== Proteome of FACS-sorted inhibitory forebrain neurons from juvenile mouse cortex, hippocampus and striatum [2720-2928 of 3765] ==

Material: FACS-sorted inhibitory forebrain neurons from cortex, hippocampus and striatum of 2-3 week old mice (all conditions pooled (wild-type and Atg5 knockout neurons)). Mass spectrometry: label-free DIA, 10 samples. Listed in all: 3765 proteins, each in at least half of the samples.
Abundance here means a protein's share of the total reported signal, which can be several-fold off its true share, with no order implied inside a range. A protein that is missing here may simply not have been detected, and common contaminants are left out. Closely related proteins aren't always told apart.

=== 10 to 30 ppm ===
- Aarsd1 (Alanyl-tRNA editing protein Aarsd1)
- Agap1 (Arf-GAP with GTPase, ANK repeat and PH domain-containing protein 1)
- Akap5 (A-kinase anchor protein 5)
- Akt2 (RAC-beta serine/threonine-protein kinase)
- Aldh7a1 (Alpha-aminoadipic semialdehyde dehydrogenase)
- Ankfy1 (Rabankyrin-5)
- Anxa2 (Annexin A2)
- Ap1s2 (AP-1 complex subunit sigma-2)
- Apba1 (Amyloid-beta A4 precursor protein-binding family A member 1)
- Arfip2 (Arfaptin-2)
- Arhgap21 (Rho GTPase-activating protein 21)
- Arhgef1 (Rho guanine nucleotide exchange factor 1)
- Arsa (Arylsulfatase A)
- Atf7ip (Activating transcription factor 7-interacting protein 1)
- Atg7 (Ubiquitin-like modifier-activating enzyme ATG7)
- Aup1 (Lipid droplet-regulating VLDL assembly factor AUP1)
- Bax (Apoptosis regulator BAX)
- Bcat2 (Branched-chain-amino-acid aminotransferase, mitochondrial)
- Brcc3 (Lys-63-specific deubiquitinase BRCC36)
- Camsap1 (Calmodulin-regulated spectrin-associated protein 1)
- Camsap2 (Calmodulin-regulated spectrin-associated protein 2)
- Cbl (E3 ubiquitin-protein ligase CBL)
- Ccdc22 (Coiled-coil domain-containing protein 22)
- Ccdc90b (Coiled-coil domain-containing protein 90B, mitochondrial)
- Ccdc93 (Coiled-coil domain-containing protein 93)
- Cdc42ep4 (Cdc42 effector protein 4)
- Cep131 (Centrosomal protein of 131 kDa)
- Clptm1l (Lipid scramblase CLPTM1L)
- Cluh (Clustered mitochondria protein homolog)
- Cog4 (Conserved oligomeric Golgi complex subunit 4)
- Cops8 (COP9 signalosome complex subunit 8)
- Cpne3 (Copine-3)
- Cpped1 (Serine/threonine-protein phosphatase CPPED1)
- Cpt2 (Carnitine O-palmitoyltransferase 2, mitochondrial)
- Cttnbp2nl (CTTNBP2 N-terminal-like protein)
- Cuedc2 (CUE domain-containing protein 2)
- Cwc25 (Pre-mRNA-splicing factor CWC25 homolog)
- Cwc27 (Spliceosome-associated protein CWC27 homolog)
- Dcun1d5 (DCN1-like protein 5)
- Ddx27 (Probable ATP-dependent RNA helicase DDX27)
- Dlg3 (Disks large homolog 3)
- Dnajb2 (DnaJ homolog subfamily B member 2)
- Dpf1 (Zinc finger protein neuro-d4)
- Dpp7 (Dipeptidyl peptidase 2)
- Enpp6 (Glycerophosphocholine cholinephosphodiesterase ENPP6)
- Epb41 (Protein 4.1)
- Fam107b (Protein FAM107B)
- Fam91a1 (Protein FAM91A1)
- Fech (Ferrochelatase, mitochondrial)
- Fkbp15 (FK506-binding protein 15)
- Fnbp1 (Formin-binding protein 1)
- Fuca1 (Tissue alpha-L-fucosidase)
- Fxr2 (RNA-binding protein FXR2)
- Fxyd6 (FXYD domain-containing ion transport regulator 6)
- Gab1 (GRB2-associated-binding protein 1)
- Gatm (Glycine amidinotransferase, mitochondrial)
- Gga1 (ADP-ribosylation factor-binding protein GGA1)
- Glb1 (Beta-galactosidase)
- Glipr2 (Golgi-associated plant pathogenesis-related protein 1)
- Golga3 (Golgin subfamily A member 3)
- Golga5 (Golgin subfamily A member 5)
- Gpalpp1 (GPALPP motifs-containing protein 1)
- Habp4 (Intracellular hyaluronan-binding protein 4)
- Hagh (Hydroxyacylglutathione hydrolase, mitochondrial)
- Hat1 (Histone acetyltransferase type B catalytic subunit)
- Hbs1l (HBS1-like protein)
- Hip1 (Huntingtin-interacting protein 1)
- Hpgds (Hematopoietic prostaglandin D synthase)
- Hsdl2 (Hydroxysteroid dehydrogenase-like protein 2)
- Ints10 (Integrator complex subunit 10)
- Ints6 (Integrator complex subunit 6)
- Ints9 (Integrator complex subunit 9)
- Ipo4 (Importin-4)
- Ipo9 (Importin-9)
- Itm2b (Integral membrane protein 2B)
- Ivns1abp (Influenza virus NS1A-binding protein homolog)
- Kat8 (Histone acetyltransferase KAT8)
- Kdm5b (Lysine-specific demethylase 5B)
- Kif3b (Kinesin-like protein KIF3B)
- Kif4 (Chromosome-associated kinesin KIF4)
- Klc4 (Kinesin light chain 4)
- Ksr1 (Kinase suppressor of Ras 1)
- Lamtor2 (Ragulator complex protein LAMTOR2)
- Larp4b (La-related protein 4B)
- Leo1 (RNA polymerase-associated protein LEO1)
- Lnpep (Leucyl-cystinyl aminopeptidase)
- Lpxn (Leupaxin)
- Lrrfip2 (Leucine-rich repeat flightless-interacting protein 2)
- Man1b1 (Endoplasmic reticulum mannosyl-oligosaccharide 1,2-alpha-mannosidase)
- Mapk8 (Mitogen-activated protein kinase 8)
- Med1 (Mediator of RNA polymerase II transcription subunit 1)
- Med14 (Mediator of RNA polymerase II transcription subunit 14)
- Med24 (Mediator of RNA polymerase II transcription subunit 24)
- Mef2d (Myocyte-specific enhancer factor 2D)
- Mnat1 (CDK-activating kinase assembly factor MAT1)
- Morf4l2 (Mortality factor 4-like protein 2)
- Mpeg1 (Macrophage-expressed gene 1 protein)
- Mrpl1 (Large ribosomal subunit protein uL1m)
- Mrpl21 (Large ribosomal subunit protein bL21m)
- Mrpl41 (Large ribosomal subunit protein mL41)
- Mrpl58 (Large ribosomal subunit protein mL62)
- Mtcl1 (Microtubule cross-linking factor 1)
- Mtmr2 (Phosphatidylinositol-3,5-bisphosphate 3-phosphatase MTMR2)
- Mtor (Serine/threonine-protein kinase mTOR)
- Myo6 (Unconventional myosin-VI)
- Nab2 (NGFI-A-binding protein 2)
- Napg (Gamma-soluble NSF attachment protein)
- Ndrg4 (Protein NDRG4)
- Ndufaf2 (NADH dehydrogenase [ubiquinone] 1 alpha subcomplex assembly factor 2)
- Nf1 (Neurofibromin)
- Nfatc2 (Nuclear factor of activated T-cells, cytoplasmic 2)
- Nmnat1 (Nicotinamide/nicotinic acid mononucleotide adenylyltransferase 1)
- Osbpl9 (Oxysterol-binding protein-related protein 9)
- Oxa1l (Mitochondrial inner membrane protein OXA1L)
- Pdk1 ([Pyruvate dehydrogenase (acetyl-transferring)] kinase isozyme 1, mitochondrial)
- Pggt1b (Geranylgeranyl transferase type-1 subunit beta)
- Pgm3 (Phosphoacetylglucosamine mutase)
- Phf14 (PHD finger protein 14)
- Phf24 (PHD finger protein 24)
- Phf8 (Histone lysine demethylase PHF8)
- Phkb (Phosphorylase b kinase regulatory subunit beta)
- Pias2 (E3 SUMO-protein ligase PIAS2)
- Polr1c (DNA-directed RNA polymerases I and III subunit RPAC1)
- Ppm1h (Protein phosphatase 1H)
- Ppm1l (Protein phosphatase 1L)
- Ppp4r1 (Serine/threonine-protein phosphatase 4 regulatory subunit 1)
- Prim2 (DNA primase large subunit)
- Prmt5 (Protein arginine N-methyltransferase 5)
- Prps1 (Ribose-phosphate pyrophosphokinase 1)
- Ptcd3 (Small ribosomal subunit protein mS39)
- Ptk2 (Focal adhesion kinase 1)
- Pus1 (Pseudouridylate synthase 1 homolog)
- Pycr3 (Pyrroline-5-carboxylate reductase 3)
- Q6PIU9 (Uncharacterized protein FLJ45252 homolog)
- Q80X32 (UPF0461 protein C5orf24 homolog)
- Q8C5K5 (Uncharacterized protein CXorf38 homolog)
- Q922M7 (Ashwin)
- Q9CYI0 (Protein Njmu-R1)
- Rab28 (Ras-related protein Rab-28)
- Rab3gap2 (Rab3 GTPase-activating protein non-catalytic subunit)
- Rab9b (Ras-related protein Rab-9B)
- Rcbtb2 (RCC1 and BTB domain-containing protein 2)
- Rcor1 (REST corepressor 1)
- Relch (RAB11-binding protein RELCH)
- Rnf14 (E3 ubiquitin-protein ligase RNF14)
- Rprd2 (Regulation of nuclear pre-mRNA domain-containing protein 2)
- Rrm1 (Ribonucleoside-diphosphate reductase large subunit)
- Rtn1 (Reticulon-1)
- Scfd2 (Sec1 family domain-containing protein 2)
- Scyl2 (SCY1-like protein 2)
- Selenoo (Protein adenylyltransferase SelO, mitochondrial)
- Senp1 (Sentrin-specific protease 1)
- Setdb1 (Histone-lysine N-methyltransferase SETDB1)
- Slain2 (SLAIN motif-containing protein 2)
- Slc30a9 (Proton-coupled zinc antiporter SLC30A9, mitochondrial)
- Slu7 (Pre-mRNA-splicing factor SLU7)
- Smad5 (Mothers against decapentaplegic homolog 5)
- Smarcad1 (SWI/SNF-related matrix-associated actin-dependent regulator of chromatin subfamily A containing DEAD/H box 1)
- Snta1 (Alpha-1-syntrophin)
- Snx4 (Sorting nexin-4)
- Snx9 (Sorting nexin-9)
- Sting1 (Stimulator of interferon genes protein)
- Stx6 (Syntaxin-6)
- Supv3l1 (ATP-dependent RNA helicase SUPV3L1, mitochondrial)
- Suz12 (Polycomb protein Suz12)
- Swap70 (Switch-associated protein 70)
- Syap1 (Synapse-associated protein 1)
- Tbc1d13 (TBC1 domain family member 13)
- Tbc1d22a (TBC1 domain family member 22A)
- Tbc1d9b (TBC1 domain family member 9B)
- Tbcd (Tubulin-specific chaperone D)
- Tbpl1 (TATA box-binding protein-like 1)
- Tfe3 (Transcription factor E3)
- Tfrc (Transferrin receptor protein 1)
- Thnsl1 (Threonine synthase-like 1)
- Thtpa (Thiamine-triphosphatase)
- Tln2 (Talin-2)
- Tmem65 (Transmembrane protein 65)
- Tom1 (Target of Myb1 membrane trafficking protein)
- Trappc9 (Trafficking protein particle complex subunit 9)
- Trim32 (E3 ubiquitin-protein ligase TRIM32)
- Trmt5 (tRNA (guanine(37)-N(1))-methyltransferase)
- Ttc5 (Tetratricopeptide repeat protein 5)
- Txlna (Alpha-taxilin)
- Txndc9 (Thioredoxin domain-containing protein 9)
- Ube4a (Ubiquitin conjugation factor E4 A)
- Ubr5 (E3 ubiquitin-protein ligase UBR5)
- Uchl4/Uchl3 (Ubiquitin carboxyl-terminal hydrolase isozyme L4)
- Uqcrq (Cytochrome b-c1 complex subunit 8)
- Virma (Protein virilizer homolog)
- Vps33b (Vacuolar protein sorting-associated protein 33B)
- Vps37b (Vacuolar protein sorting-associated protein 37B)
- Vps52 (Vacuolar protein sorting-associated protein 52 homolog)
- Washc4 (WASH complex subunit 4)
- Wdfy3 (WD repeat and FYVE domain-containing protein 3)
- Wdr3 (WD repeat-containing protein 3)
- Wdr6 (tRNA (34-2'-O)-methyltransferase regulator WDR6)
- Wls (Protein wntless homolog)
- Xrcc4 (DNA repair protein XRCC4)
- Ythdc1 (YTH domain-containing protein 1)
- Zcchc8 (Zinc finger CCHC domain-containing protein 8)
- Zfp292 (Zinc finger protein 292)
- Zfyve1 (Zinc finger FYVE domain-containing protein 1)
- Znf143 (Zinc finger protein 143)
- Znf532 (Zinc finger protein 532)
- Znf668 (Zinc finger protein 668)
- Znf687 (Zinc finger protein 687)
- Znf768 (Zinc finger protein 768)
- Zyx (Zyxin)